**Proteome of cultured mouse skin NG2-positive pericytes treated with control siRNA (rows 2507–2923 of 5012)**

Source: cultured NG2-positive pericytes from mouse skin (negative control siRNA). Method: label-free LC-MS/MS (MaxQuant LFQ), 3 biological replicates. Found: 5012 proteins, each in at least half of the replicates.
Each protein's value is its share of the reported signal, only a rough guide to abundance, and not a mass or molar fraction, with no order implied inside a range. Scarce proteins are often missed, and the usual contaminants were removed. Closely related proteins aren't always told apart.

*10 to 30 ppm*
Gene,Protein
Aaas,Aladin
Abcf3,ATP-binding cassette sub-family F member 3
Acad8,"Isobutyryl-CoA dehydrogenase, mitochondrial"
Acox1,Peroxisomal acyl-coenzyme A oxidase 1
Actbl2,Beta-actin-like protein 2
Acy3,N-acyl-aromatic-L-amino acid amidohydrolase (carboxylate-forming)
Adar,Double-stranded RNA-specific adenosine deaminase
Adi1,Acireductone dioxygenase
Agk,"Acylglycerol kinase, mitochondrial"
Akap10,"A-kinase anchor protein 10, mitochondrial"
Akt2,RAC-beta serine/threonine-protein kinase
Aldoc,Fructose-bisphosphate aldolase C
Ampd2,AMP deaminase 2
Anapc2,Anaphase-promoting complex subunit 2
Ankrd13a,Ankyrin repeat domain-containing protein 13A
Ap3s1,AP-3 complex subunit sigma-1
Apmap,Adipocyte plasma membrane-associated protein
Apoo,MICOS complex subunit Mic26
Arhgap5,Rho GTPase-activating protein 5
Arhgef12,Rho guanine nucleotide exchange factor 12
Arhgef17,Rho guanine nucleotide exchange factor 17
Arl8a,ADP-ribosylation factor-like protein 8A
Arpc5l,Actin-related protein 2/3 complex subunit 5-like protein
Atp11a,Phospholipid-transporting ATPase IH
Atp6ap2,Renin receptor
Atp9a,Probable phospholipid-transporting ATPase IIA
Atxn2,Ataxin-2
Aup1,Lipid droplet-regulating VLDL assembly factor AUP1
B3glct,"Beta-1,3-glucosyltransferase"
Baz1b,Tyrosine-protein kinase BAZ1B
Bles03,UPF0696 protein C11orf68 homolog
Bnip1,Vesicle transport protein SEC20
Bop1,Ribosome biogenesis protein BOP1
Brcc3,Lys-63-specific deubiquitinase BRCC36
Bud31,Protein BUD31 homolog
Carmil1,F-actin-uncapping protein LRRC16A
Cav2,Caveolin-2
Cbx5,Chromobox protein homolog 5
Ccdc25,Coiled-coil domain-containing protein 25
Ccn1,CCN family member 1
Cda,Cytidine deaminase
Cdc42bpa,Serine/threonine-protein kinase MRCK alpha
Cdr2l,Cerebellar degeneration-related protein 2-like
Celf1,CUGBP Elav-like family member 1
Cers2,Ceramide synthase 2
Cfdp1,Craniofacial development protein 1
Cherp,Calcium homeostasis endoplasmic reticulum protein
Chmp3,Charged multivesicular body protein 3
Chmp5,Charged multivesicular body protein 5
Cisd2,CDGSH iron-sulfur domain-containing protein 2
Clasp2,CLIP-associating protein 2
Clcc1,Chloride channel CLIC-like protein 1
Clns1a,Methylosome subunit pICln
Clpx,"ATP-dependent clpX-like chaperone, mitochondrial"
Clybl,"Citramalyl-CoA lyase, mitochondrial"
Cmas,N-acylneuraminate cytidylyltransferase
Cnot7,CCR4-NOT transcription complex subunit 7
Cnot9,CCR4-NOT transcription complex subunit 9
Cnrip1,CB1 cannabinoid receptor-interacting protein 1
Cog5,Conserved oligomeric Golgi complex subunit 5
Cog6,Conserved oligomeric Golgi complex subunit 6
Cpsf3,Cleavage and polyadenylation specificity factor subunit 3
Creld1,Protein disulfide isomerase Creld1
Csnk1d/Csnk1e,Casein kinase I isoform delta
Cst3,Cystatin-C
Ctsk,Cathepsin K
Cttnbp2nl,CTTNBP2 N-terminal-like protein
Cul4b,Cullin-4B
Cyp4f14,Leukotriene-B4 omega-hydroxylase 3
Dbt,"Lipoamide acyltransferase component of branched-chain alpha-keto acid dehydrogenase complex, mitochondrial"
Ddr2,Discoidin domain-containing receptor 2
Ddx18,ATP-dependent RNA helicase DDX18
Dennd4c,DENN domain-containing protein 4C
Denr,Density-regulated protein
Dguok,"Deoxyguanosine kinase, mitochondrial"
Dhrs7b,Dehydrogenase/reductase SDR family member 7B
Diaph2,Protein diaphanous homolog 2
Dnah12,Dynein axonemal heavy chain 12
Dnah2,Dynein axonemal heavy chain 2
Dnaja3,"DnaJ homolog subfamily A member 3, mitochondrial"
Dnajc1,DnaJ homolog subfamily C member 1
Dnajc25,DnaJ homolog subfamily C member 25
Dnajc5,DnaJ homolog subfamily C member 5
Dut,Deoxyuridine 5'-triphosphate nucleotidohydrolase
Dynlt1,Dynein light chain Tctex-type 1
Efl1,Elongation factor-like GTPase 1
Eif2b4,Translation initiation factor eIF2B subunit delta
Eipr1,EARP and GARP complex-interacting protein 1
Elac2,Zinc phosphodiesterase ELAC protein 2
Elp2,Elongator complex protein 2
Emb,Embigin
Eml1,Echinoderm microtubule-associated protein-like 1
Eml4,Echinoderm microtubule-associated protein-like 4
Eno3,Beta-enolase
Enpp4,Bis(5'-adenosyl)-triphosphatase enpp4
Enpp5,Ectonucleotide pyrophosphatase/phosphodiesterase family member 5
Ephb2,Ephrin type-B receptor 2
Ephx2,Bifunctional epoxide hydrolase 2
Epn2,Epsin-2
Exoc6b,Exocyst complex component 6B
Exoc8,Exocyst complex component 8
Exosc10,Exosome complex component 10
Exosc4,Exosome complex component RRP41
Fads3,Fatty acid desaturase 3
Faf1,FAS-associated factor 1
Fam177a1,Protein FAM177A1
Fam98b,Protein FAM98B
Fbn2,Fibrillin-2
Fen1,Flap endonuclease 1
Fhip2a,FHF complex subunit HOOK interacting protein 2A
Fkbp8,Peptidyl-prolyl cis-trans isomerase FKBP8
Fmn1,Formin-1
Fmo3,Flavin-containing monooxygenase 3
Folr1,Folate receptor alpha
Ftsj3,pre-rRNA 2'-O-ribose RNA methyltransferase FTSJ3
Gcc2,GRIP and coiled-coil domain-containing protein 2
Gfm1,"Elongation factor G, mitochondrial"
Ggps1,Geranylgeranyl pyrophosphate synthase
Glmp,Glycosylated lysosomal membrane protein
Glul,Glutamine synthetase
Gnb4,Guanine nucleotide-binding protein subunit beta-4
Golga4,Golgin subfamily A member 4
Golph3,Golgi phosphoprotein 3
Gosr2,Golgi SNAP receptor complex member 2
Grb10,Growth factor receptor-bound protein 10
Gripap1,GRIP1-associated protein 1
Grwd1,Glutamate-rich WD repeat-containing protein 1
Gsta4,Glutathione S-transferase A4
Gstt3,Glutathione S-transferase theta-3
Gtf2i,General transcription factor II-I
Gtpbp1,GTP-binding protein 1
Guk1,Guanylate kinase
Hbs1l,HBS1-like protein
Hebp2,Heme-binding protein 2
Hectd3,E3 ubiquitin-protein ligase HECTD3
Hint2,Adenosine 5'-monophosphoramidase HINT2
Hltf,Helicase-like transcription factor
Hmgcl,"Hydroxymethylglutaryl-CoA lyase, mitochondrial"
Hs2st1,Heparan sulfate 2-O-sulfotransferase 1
Hspa4l,Heat shock 70 kDa protein 4L
Ifi30,Gamma-interferon-inducible lysosomal thiol reductase
Igf2bp1,Insulin-like growth factor 2 mRNA-binding protein 1
Inpp5a,Inositol polyphosphate-5-phosphatase A
Ints3,Integrator complex subunit 3
Ipo11,Importin-11
Irak4,Interleukin-1 receptor-associated kinase 4
Isoc2a,Isochorismatase domain-containing protein 2A
Ist1,IST1 homolog
Itm2c,Integral membrane protein 2C
Itpr1,"Inositol 1,4,5-trisphosphate-gated calcium channel ITPR1"
Itsn2,Intersectin-2
Kctd5,BTB/POZ domain-containing protein KCTD5
Kdelr1,ER lumen protein-retaining receptor 1
Kif3b,Kinesin-like protein KIF3B
Kpna1,Importin subunit alpha-5
L2hgdh,"L-2-hydroxyglutarate dehydrogenase, mitochondrial"
L3hypdh,Trans-L-3-hydroxyproline dehydratase
Lamtor2,Ragulator complex protein LAMTOR2
Lancl1,Glutathione S-transferase LANCL1
Lclat1,Lysocardiolipin acyltransferase 1
Lipa,Lysosomal acid lipase/cholesteryl ester hydrolase
Lmbrd1,Lysosomal cobalamin transport escort protein LMBD1
Lmod1,Leiomodin-1
Loxl2,Lysyl oxidase homolog 2
Lrrc58,Leucine-rich repeat-containing protein 58
Luc7l3,Luc7-like protein 3
Lztfl1,Leucine zipper transcription factor-like protein 1
Macroh2a2,Core histone macro-H2A.2
Magt1,Dolichyl-diphosphooligosaccharide--protein glycosyltransferase subunit MAGT1
Manba,Beta-mannosidase
Maob,Amine oxidase [flavin-containing] B
Map4k5,Mitogen-activated protein kinase kinase kinase kinase 5
Mapre2,Microtubule-associated protein RP/EB family member 2
Mavs,Mitochondrial antiviral-signaling protein
Mccc1,"Methylcrotonoyl-CoA carboxylase subunit alpha, mitochondrial"
Mcrip1,Mapk-regulated corepressor-interacting protein 1
Mdp1,Magnesium-dependent phosphatase 1
Micu2,"Calcium uptake protein 2, mitochondrial"
Mios,GATOR2 complex protein MIOS
Mitd1,MIT domain-containing protein 1
Mmp14,Matrix metalloproteinase-14
Mpdz,Multiple PDZ domain protein
Mrpl12,Large ribosomal subunit protein bL12m
Mrps34,Small ribosomal subunit protein mS34
Msln,Mesothelin
Mta1,Metastasis-associated protein MTA1
Mtch1,Mitochondrial carrier homolog 1
Mtmr6,"Phosphatidylinositol-3,5-bisphosphate 3-phosphatase MTMR6"
Myo7a,Unconventional myosin-VIIa
Naa35,"N-alpha-acetyltransferase 35, NatC auxiliary subunit"
Nasp,Nuclear autoantigenic sperm protein
Nat2,Arylamine N-acetyltransferase 2
Ncapd2,Condensin complex subunit 1
Nceh1,Neutral cholesterol ester hydrolase 1
Nck1,SH2/SH3 adapter protein Nck1
Ndufa11,NADH dehydrogenase [ubiquinone] 1 alpha subcomplex subunit 11
Ndufa6,NADH dehydrogenase [ubiquinone] 1 alpha subcomplex subunit 6
Ndufb11,"NADH dehydrogenase [ubiquinone] 1 beta subcomplex subunit 11, mitochondrial"
Ndufb8,"NADH dehydrogenase [ubiquinone] 1 beta subcomplex subunit 8, mitochondrial"
Ndufs7,"NADH dehydrogenase [ubiquinone] iron-sulfur protein 7, mitochondrial"
Necap1,Adaptin ear-binding coat-associated protein 1
Nemf,Ribosome quality control complex subunit NEMF
Nfu1,"NFU1 iron-sulfur cluster scaffold homolog, mitochondrial"
Nip7,60S ribosome subunit biogenesis protein NIP7 homolog
Nipsnap2,Protein NipSnap homolog 2
Nmd3,60S ribosomal export protein NMD3
Nop16,Nucleolar protein 16
Notch2,Neurogenic locus notch homolog protein 2
Npc1,NPC intracellular cholesterol transporter 1
Nrcam,Neuronal cell adhesion molecule
Nt5c2,Cytosolic purine 5'-nucleotidase
Nubp2,Cytosolic Fe-S cluster assembly factor NUBP2
Nudt3,Diphosphoinositol polyphosphate phosphohydrolase 1
Numbl,Numb-like protein
Nup35,Nucleoporin NUP35
Nup37,Nucleoporin Nup37
Nup43,Nucleoporin Nup43
Nup50,Nuclear pore complex protein Nup50
Nxf1,Nuclear RNA export factor 1
Oas2,2'-5'-oligoadenylate synthase 2
Os9,Protein OS-9
Osbpl1a,Oxysterol-binding protein-related protein 1
Osbpl5,Oxysterol-binding protein-related protein 5
Osmr,Oncostatin-M-specific receptor subunit beta
Pacsin3,Protein kinase C and casein kinase II substrate protein 3
Palm,Paralemmin-1
Pam16,Mitochondrial import inner membrane translocase subunit TIM16
Parp1,Poly [ADP-ribose] polymerase 1
Parp10,Protein mono-ADP-ribosyltransferase PARP10
Parp12,Protein mono-ADP-ribosyltransferase PARP12
Pcnt,Pericentrin
Pde4dip,Myomegalin
Pde6d,"Retinal rod rhodopsin-sensitive cGMP 3',5'-cyclic phosphodiesterase subunit delta"
Pds5b,Sister chromatid cohesion protein PDS5 homolog B
Pdxk,Pyridoxal kinase
Pef1,Peflin
Pelp1,"Proline-, glutamic acid- and leucine-rich protein 1"
Pes1,Pescadillo homolog
Phf5a,PHD finger-like domain-containing protein 5A
Pi4ka,Phosphatidylinositol 4-kinase alpha
Pip5k1a,Phosphatidylinositol 4-phosphate 5-kinase type-1 alpha
Pla2r1,Secretory phospholipase A2 receptor
Pld2,Phospholipase D2
Pld3,5'-3' exonuclease PLD3
Plekha2,Pleckstrin homology domain-containing family A member 2
Plekhf1,Pleckstrin homology domain-containing family F member 1
Plekho2,Pleckstrin homology domain-containing family O member 2
Plgrkt,Plasminogen receptor (KT)
Plin2,Perilipin-2
Plpp3,Phospholipid phosphatase 3
Plxna1,Plexin-A1
Poglut2,Protein O-glucosyltransferase 2
Ppfia2,Liprin-alpha-2
Ppil1,Peptidyl-prolyl cis-trans isomerase-like 1
Ppm1f,Protein phosphatase 1F
Ppox,Protoporphyrinogen oxidase
Ppp1r12b,Protein phosphatase 1 regulatory subunit 12B
Ppp1r21,Protein phosphatase 1 regulatory subunit 21
Ppp1r8,Nuclear inhibitor of protein phosphatase 1
Ppp2r5a,Serine/threonine-protein phosphatase 2A 56 kDa regulatory subunit alpha isoform
Prkci,Protein kinase C iota type
Prkra,Interferon-inducible double-stranded RNA-dependent protein kinase activator A
Prp4k,Serine/threonine-protein kinase PRP4 homolog
Prpf6,Pre-mRNA-processing factor 6
Prpsap2,Phosphoribosyl pyrophosphate synthase-associated protein 2
Prrc2a,Protein PRRC2A
Prune2,Protein prune homolog 2
Psip1,PC4 and SFRS1-interacting protein
Psmf1,Proteasome inhibitor PI31 subunit
Ptgr2,Prostaglandin reductase 2
Ptgr3,Prostaglandin reductase-3
Pum1,Pumilio homolog 1
Pum2,Pumilio homolog 2
Pwp1,Periodic tryptophan protein 1 homolog
Q6PIU9,Uncharacterized protein FLJ45252 homolog
Q9D7E4,UPF0449 protein C19orf25 homolog
Rab12,Ras-related protein Rab-12
Rab22a,Ras-related protein Rab-22A
Rab5b,Ras-related protein Rab-5B
Rabepk,Rab9 effector protein with kelch motifs
Rabgef1,Rab5 GDP/GTP exchange factor
Rabggta,Geranylgeranyl transferase type-2 subunit alpha
Ralgapb,Ral GTPase-activating protein subunit beta
Ranbp3,Ran-binding protein 3
Rap2b,Ras-related protein Rap-2b
Rb1cc1,RB1-inducible coiled-coil protein 1
Rbfox2/Rbfox1,RNA binding protein fox-1 homolog 2
Rbm12,RNA-binding protein 12
Rbms2,"RNA-binding motif, single-stranded-interacting protein 2"
Rdh14,Retinol dehydrogenase 14
Renbp,N-acylglucosamine 2-epimerase
Rhoc,Rho-related GTP-binding protein RhoC
RO60,RNA-binding protein Ro60
Ror1,Inactive tyrosine-protein kinase transmembrane receptor ROR1
Rpf2,Ribosome production factor 2 homolog
Rps6ka4,Ribosomal protein S6 kinase alpha-4
Rps6kb1,Ribosomal protein S6 kinase beta-1
Rrp12,RRP12-like protein
Rubcn,Run domain Beclin-1-interacting and cysteine-rich domain-containing protein
Ryr1,Ryanodine receptor 1
Sbf1,Myotubularin-related protein 5
Scamp1,Secretory carrier-associated membrane protein 1
Scamp2,Secretory carrier-associated membrane protein 2
Sccpdh,Saccharopine dehydrogenase-like oxidoreductase
Scfd2,Sec1 family domain-containing protein 2
Scrn2,Secernin-2
Sdhc,"Succinate dehydrogenase cytochrome b560 subunit, mitochondrial"
Sec62,Translocation protein SEC62
Sestd1,SEC14 domain and spectrin repeat-containing protein 1
Sf3b4,Splicing factor 3B subunit 4
Sf3b5,Splicing factor 3B subunit 5
Sfr1,Swi5-dependent recombination DNA repair protein 1 homolog
Sh3bp1,SH3 domain-binding protein 1
Sh3pxd2b,SH3 and PX domain-containing protein 2B
Shc1,SHC-transforming protein 1
Sigmar1,Sigma non-opioid intracellular receptor 1
Sipa1l3,Signal-induced proliferation-associated 1-like protein 3
Slc25a20,Mitochondrial carnitine/acylcarnitine carrier protein
Slc7a1,High affinity cationic amino acid transporter 1
Slc7a6,Y+L amino acid transporter 2
Slc9a1,Sodium/hydrogen exchanger 1
Slmap,Sarcolemmal membrane-associated protein
Smap,Small acidic protein
Smarcc2,SWI/SNF complex subunit SMARCC2
Smg8,Nonsense-mediated mRNA decay factor SMG8
Smpd4,Sphingomyelin phosphodiesterase 4
Smyd5,Protein-lysine N-trimethyltransferase SMYD5
Snap47,Synaptosomal-associated protein 47
Snrpc,U1 small nuclear ribonucleoprotein C
Snrpf,Small nuclear ribonucleoprotein F
Sp100,Nuclear autoantigen Sp-100
Specc1,Cytospin-B
Sphk1,Sphingosine kinase 1
Sppl2a,Signal peptide peptidase-like 2A
Srp19,Signal recognition particle 19 kDa protein
Srpk1,SRSF protein kinase 1
Ssbp1,"Single-stranded DNA-binding protein, mitochondrial"
Ssu72,RNA polymerase II subunit A C-terminal domain phosphatase SSU72
Stard5,StAR-related lipid transfer protein 5
Steap2,Metalloreductase STEAP2
Stk38,Serine/threonine-protein kinase 38
Stx4,Syntaxin-4
Stx5,Syntaxin-5
Supt6h,Transcription elongation factor SPT6
Synj1,Synaptojanin-1
Synj2bp,Synaptojanin-2-binding protein
Tbc1d13,TBC1 domain family member 13
Tbcc,Tubulin-specific chaperone C
Tbce,Tubulin-specific chaperone E
Tbcel,Tubulin-specific chaperone cofactor E-like protein
Tbl3,Transducin beta-like protein 3
Thbs2,Thrombospondin-2
Thoc2,THO complex subunit 2
Thumpd3,tRNA (guanine(6)-N(2))-methyltransferase THUMP3
Timm29,Mitochondrial import inner membrane translocase subunit Tim29
Timm44,Mitochondrial import inner membrane translocase subunit TIM44
Timm50,Mitochondrial import inner membrane translocase subunit TIM50
Timm9,Mitochondrial import inner membrane translocase subunit Tim9
Timp2,Metalloproteinase inhibitor 2
Tm9sf1,Transmembrane 9 superfamily member 1
Tmbim6,Bax inhibitor 1
Tmed1,Transmembrane emp24 domain-containing protein 1
Tmem263,Transmembrane protein 263
Tmf1,TATA element modulatory factor
Tmx4,Thioredoxin-related transmembrane protein 4
Tom1,Target of Myb1 membrane trafficking protein
Tp53bp1,TP53-binding protein 1
Tpbg,Trophoblast glycoprotein
Tpst2,Protein-tyrosine sulfotransferase 2
Tra2a,Transformer-2 protein homolog alpha
Tram1,Translocating chain-associated membrane protein 1
Trex1,Three-prime repair exonuclease 1
Trim3,Tripartite motif-containing protein 3
Tspo,Translocator protein
Ttc1,Tetratricopeptide repeat protein 1
Tubgcp2,Gamma-tubulin complex component 2
Ube2b,Ubiquitin-conjugating enzyme E2 B
Ube2g2,Ubiquitin-conjugating enzyme E2 G2
Ube2v2,Ubiquitin-conjugating enzyme E2 variant 2
Ubl4a,Ubiquitin-like protein 4A
Ublcp1,Ubiquitin-like domain-containing CTD phosphatase 1
Ubr1,E3 ubiquitin-protein ligase UBR1
Ubtf,Nucleolar transcription factor 1
Ubxn1,UBX domain-containing protein 1
Uckl1,Uridine-cytidine kinase-like 1
Upk3b,Uroplakin-3b
Uqcrq,Cytochrome b-c1 complex subunit 8
Urm1,Ubiquitin-related modifier 1
Urod,Uroporphyrinogen decarboxylase
Usp10,Ubiquitin carboxyl-terminal hydrolase 10
Usp16,Ubiquitin carboxyl-terminal hydrolase 16
Usp8,Ubiquitin carboxyl-terminal hydrolase 8
Uxs1,UDP-glucuronic acid decarboxylase 1
Vcpip1,Deubiquitinating protein VCPIP1
Vnn1,Pantetheinase
Vps11,Vacuolar protein sorting-associated protein 11 homolog
Vps26c,Vacuolar protein sorting-associated protein 26C
Vps33b,Vacuolar protein sorting-associated protein 33B
Vps4a,Vacuolar protein sorting-associated protein 4A
Vps51,Vacuolar protein sorting-associated protein 51 homolog
Vps52,Vacuolar protein sorting-associated protein 52 homolog
Washc1,WASH complex subunit 1
Wdr37,WD repeat-containing protein 37
Wdr82,WD repeat-containing protein 82
Wfs1,Wolframin
Wipi1,WD repeat domain phosphoinositide-interacting protein 1
Wipi2,WD repeat domain phosphoinositide-interacting protein 2
Wwc2,Protein WWC2
Xpot,Exportin-T
Xrcc6,X-ray repair cross-complementing protein 6
Xrn1,5'-3' exoribonuclease 1
Yif1b,Protein YIF1B
Yipf5,Protein YIPF5
Ythdf3,YTH domain-containing family protein 3
Znf207,BUB3-interacting and GLEBS motif-containing protein ZNF207
Znf622,Cytoplasmic 60S subunit biogenesis factor ZNF622
Zswim8,Zinc finger SWIM domain-containing protein 8